**Staphylococcus aureus SAOUHSC_01050 (DUF4064 domain-containing protein)**

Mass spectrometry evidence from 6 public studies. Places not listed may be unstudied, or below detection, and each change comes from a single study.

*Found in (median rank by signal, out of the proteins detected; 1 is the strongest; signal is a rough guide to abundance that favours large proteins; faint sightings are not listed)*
cultured cells — no. 740 of 1500 (5 studies, 720 to 1100)

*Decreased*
monensin-resistant mutant 2 vs susceptible parent strain, in Staphylococcus aureus USA300 JE2 strains grown in Mueller-Hinton broth: 1.7-fold (n=2)
monensin-resistant mutant 3 vs susceptible parent strain, in Staphylococcus aureus USA300 JE2 strains grown in Mueller-Hinton broth: 1.6-fold (n=2)
monensin-resistant mutant 4 vs susceptible parent strain, in Staphylococcus aureus USA300 JE2 strains grown in Mueller-Hinton broth: 1.5-fold (n=2)

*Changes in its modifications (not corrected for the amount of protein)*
S306 phosphorylation (Q2G2G6): stp deletion vs wild type, in Staphylococcus aureus cultures exposed to acidic DMEM: 5.5-fold higher (n=4)
S306 phosphorylation (Q2G2G6): stp deletion vs wild type, both at pH 5.5, in Staphylococcus aureus NCTC 8325 cells: 9.2-fold higher (n=4)
S306 phosphorylation (Q2G2G6): acidic pH 5.5 vs pH 7.4, wild type, in Staphylococcus aureus NCTC 8325 cells: 1.7-fold lower (n=4)
Y223 phosphorylation (Q2G2G6): stp deletion vs wild type, both at pH 5.5, in Staphylococcus aureus NCTC 8325 cells: 9.4-fold higher (n=4)